Glu-Val-Phe

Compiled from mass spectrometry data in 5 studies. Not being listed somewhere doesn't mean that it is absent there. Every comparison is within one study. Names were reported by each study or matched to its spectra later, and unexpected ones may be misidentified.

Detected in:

- onion (Allium cepa) [1 study]
- plant tissue (Astragalus membranaceus) [1 study]
- breast milk (Homo sapiens) [1 study]
- plant tissue (Manihot esculenta) [1 study]
- hepatopancreas (Palaemon serratus) [1 study]
- stuffed mushrooms (food metagenome) [1 study]

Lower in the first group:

- male vs female gonads — gonads of adult male Palaemon serratus prawns vs gonads of adult female Palaemon serratus prawns — 8.6x (n=10)